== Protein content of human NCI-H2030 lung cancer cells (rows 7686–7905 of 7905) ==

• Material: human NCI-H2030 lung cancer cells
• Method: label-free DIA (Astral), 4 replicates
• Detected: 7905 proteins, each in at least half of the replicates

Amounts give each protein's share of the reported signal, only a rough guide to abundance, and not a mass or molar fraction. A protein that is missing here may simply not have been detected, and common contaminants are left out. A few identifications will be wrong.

rank,gene,amount (ppm),found in
7686,BTBD9,0.42,3/4
7687,ME3,0.42,2/4
7688,SMAD1,0.42,3/4
7689,PRR14,0.42,4/4
7690,MOSPD3,0.42,4/4
7691,MLH3,0.42,2/4
7692,ARHGAP24,0.42,3/4
7693,INSIG2,0.41,3/4
7694,CCND3,0.41,2/4
7695,NFKBIL1,0.41,4/4
7696,IRF5,0.41,2/4
7697,S100PBP,0.41,4/4
7698,AXIN1,0.41,4/4
7699,KLHL5,0.41,2/4
7700,SLC38A9,0.41,3/4
7701,POTEI,0.41,3/4
7702,NAT9,0.41,3/4
7703,TTC3,0.4,4/4
7704,NPHP4,0.4,2/4
7705,LYSMD1,0.4,2/4
7706,KLHL15,0.4,2/4
7707,ZNF174,0.4,4/4
7708,FAM185A,0.4,4/4
7709,NEK8,0.4,2/4
7710,ATXN7L3,0.39,2/4
7711,TMEM147,0.39,2/4
7712,DENND3,0.39,2/4
7713,ZNF414,0.39,3/4
7714,FRRS1L,0.39,2/4
7715,IMUP,0.39,3/4
7716,VGLL4,0.39,4/4
7717,HMGXB3,0.38,3/4
7718,AKIRIN2,0.38,3/4
7719,FAM171A1,0.38,2/4
7720,ZBTB40,0.38,2/4
7721,ZBTB41,0.38,2/4
7722,TXNDC16,0.38,3/4
7723,SNAPC4,0.37,2/4
7724,TRAIP,0.37,3/4
7725,ATP8B2,0.37,4/4
7726,TOPORS,0.37,4/4
7727,SP4,0.37,2/4
7728,IFNGR1,0.36,4/4
7729,FBXO46,0.36,4/4
7730,SLITRK6,0.36,2/4
7731,DRAM2,0.36,2/4
7732,SLC29A3,0.36,3/4
7733,TTC39B,0.36,2/4
7734,TRIM62,0.36,4/4
7735,ZFPM1,0.36,2/4
7736,CDR2,0.35,4/4
7737,FANCE,0.35,4/4
7738,USP6,0.35,2/4
7739,ID3,0.35,3/4
7740,TFDP2,0.35,2/4
7741,COX6A1,0.35,3/4
7742,ZNF195,0.35,2/4
7743,ASTE1,0.35,2/4
7744,DENND5A,0.34,2/4
7745,TMEM260,0.34,4/4
7746,JADE1,0.34,4/4
7747,IFT70A,0.34,2/4
7748,ADCK5,0.34,2/4
7749,TBC1D12,0.34,4/4
7750,C2CD3,0.33,2/4
7751,APOE,0.33,2/4
7752,TAB3,0.33,2/4
7753,SNRNP35,0.33,3/4
7754,CNTROB,0.33,3/4
7755,SSH1,0.33,4/4
7756,TICAM1,0.32,2/4
7757,TTYH3,0.32,2/4
7758,GPC1,0.32,2/4
7759,IPPK,0.32,2/4
7760,PDXK,0.32,2/4
7761,DISP2,0.31,4/4
7762,SIAH2,0.31,2/4
7763,NCR3LG1,0.31,2/4
7764,MAP9,0.3,3/4
7765,ARHGAP32,0.3,2/4
7766,FSTL3,0.3,4/4
7767,BRI3,0.3,2/4
7768,FOXM1,0.29,2/4
7769,FBRSL1,0.29,2/4
7770,USP43,0.29,4/4
7771,MIEF2,0.29,4/4
7772,FMN2,0.29,2/4
7773,HYLS1,0.29,2/4
7774,MPV17L2,0.28,2/4
7775,EEF1AKMT1,0.28,2/4
7776,ELAC1,0.28,2/4
7777,RBMS3,0.28,2/4
7778,AP3B2,0.27,2/4
7779,APC2,0.27,2/4
7780,MAP3K5,0.27,3/4
7781,UVSSA,0.27,4/4
7782,TMEM94,0.27,2/4
7783,LRIF1,0.27,2/4
7784,SLC25A38,0.26,4/4
7785,ANTXR1,0.26,2/4
7786,ZDHHC8,0.26,3/4
7787,CRY1,0.26,2/4
7788,PLA2G6,0.25,2/4
7789,LPIN2,0.25,2/4
7790,CHST3,0.25,2/4
7791,MAF1,0.24,3/4
7792,SLC49A4,0.24,4/4
7793,FANCM,0.24,4/4
7794,ZNF395,0.24,2/4
7795,TRAF3IP2,0.24,2/4
7796,GPATCH3,0.24,2/4
7797,BMPR1A,0.24,4/4
7798,IL16,0.23,2/4
7799,SLX4,0.23,3/4
7800,MPHOSPH9,0.23,2/4
7801,AMN1,0.23,3/4
7802,FEM1A,0.23,2/4
7803,CLCN6,0.23,2/4
7804,NFIX,0.23,2/4
7805,POM121C,0.23,3/4
7806,OTULINL,0.22,2/4
7807,NDC1,0.22,4/4
7808,CCNQ,0.22,4/4
7809,ANKRD10,0.21,2/4
7810,SNX19,0.21,2/4
7811,PJA1,0.2,4/4
7812,KIF26A,0.2,2/4
7813,HECA,0.2,2/4
7814,ZNF791,0.2,2/4
7815,ZNF696,0.2,4/4
7816,USP46,0.2,3/4
7817,TMEM256,0.19,2/4
7818,BTBD7,0.19,2/4
7819,RNF26,0.19,2/4
7820,PCNX1,0.19,2/4
7821,MAP3K3,0.19,2/4
7822,RAB1C,0.19,3/4
7823,SPRED1,0.18,3/4
7824,POC1B,0.18,3/4
7825,LIFR,0.18,4/4
7826,KCNQ5,0.18,3/4
7827,JARID2,0.18,2/4
7828,WDR19,0.17,2/4
7829,ZNF16,0.17,4/4
7830,MAPK11,0.17,3/4
7831,MTBP,0.17,3/4
7832,KCTD2,0.17,4/4
7833,GOLGA8F,0.17,3/4
7834,ZNF652,0.16,2/4
7835,RNF141,0.16,2/4
7836,MRNIP,0.16,4/4
7837,MIGA2,0.15,2/4
7838,TNS2,0.15,4/4
7839,R3HDM2,0.15,2/4
7840,CHSY1,0.15,2/4
7841,HDAC5,0.15,2/4
7842,APLP1,0.14,2/4
7843,ZFP1,0.14,2/4
7844,BCLAF3,0.14,2/4
7845,INTS6L,0.14,2/4
7846,PALB2,0.13,4/4
7847,TMEM175,0.13,2/4
7848,MGRN1,0.13,3/4
7849,MEX3A,0.13,2/4
7850,BCL9,0.13,2/4
7851,TMEM183A/TMEM183BP,0.13,2/4
7852,LRFN1,0.12,3/4
7853,MCPH1,0.12,3/4
7854,MSL3,0.12,3/4
7855,TTPA,0.12,4/4
7856,SRCIN1,0.12,3/4
7857,CARD8,0.11,2/4
7858,CDKN2AIPNL,0.11,2/4
7859,ZNF142,0.11,3/4
7860,PLA2G4B,0.11,2/4
7861,DSTYK,0.11,2/4
7862,MEF2A,0.11,2/4
7863,ZDHHC12,0.11,3/4
7864,MFSD11,0.11,2/4
7865,SLCO3A1,0.11,3/4
7866,MIB2,0.1,2/4
7867,RAPGEF2,0.1,4/4
7868,JOSD2,0.097,2/4
7869,ZNF865,0.097,2/4
7870,ZNF239,0.091,4/4
7871,BICRAL,0.084,3/4
7872,MAML1,0.083,3/4
7873,DNAAF3,0.081,3/4
7874,ZSCAN31,0.08,2/4
7875,ZBTB48,0.08,2/4
7876,LGR4,0.079,3/4
7877,AGO3,0.072,2/4
7878,LMF1,0.071,2/4
7879,PGGHG,0.071,2/4
7880,USO1,0.069,2/4
7881,MARK4,0.067,3/4
7882,ZNF587,0.065,2/4
7883,EGFL7,0.06,4/4
7884,HYCC1,0.052,3/4
7885,FZD1,0.048,4/4
7886,BEND7,0.046,2/4
7887,NKX2-8,0.045,3/4
7888,SPRED2,0.044,2/4
7889,NRBP2,0.044,2/4
7890,EFNB1,0.042,2/4
7891,TLE6,0.04,2/4
7892,SPHK2,0.037,3/4
7893,DUS4L,0.035,3/4
7894,BORA,0.034,2/4
7895,AKAP5,0.033,2/4
7896,MARVELD2,0.029,2/4
7897,PKIG,0.028,2/4
7898,MORC4,0.027,2/4
7899,TRMT44,0.026,2/4
7900,TMEM219,0.026,2/4
7901,MED31,0.024,3/4
7902,SNX10,0.022,2/4
7903,FBXO34,0.013,2/4
7904,CBFA2T2,0.0054,2/4
7905,MEGF9,0.0048,2/4